Title: Car3 (carbonic anhydrase 3) in Rattus norvegicus [ENSRNOP00000014177]

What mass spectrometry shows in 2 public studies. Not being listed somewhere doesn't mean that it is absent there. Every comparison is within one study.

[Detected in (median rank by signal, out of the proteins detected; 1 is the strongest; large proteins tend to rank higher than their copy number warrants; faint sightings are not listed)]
left atrium: no. 1400 of 5600 (1 study)
right atrium: no. 1500 of 5700 (1 study)
right ventricle: no. 2300 of 5300 (1 study)

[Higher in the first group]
Tbx18 transduction vs GFP transduction — neonatal rat ventricular myocytes in culture — 3.5-fold (n=5)

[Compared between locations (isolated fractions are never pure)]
left atrium vs left ventricle — heart tissue of rats — 16-fold higher (n=3)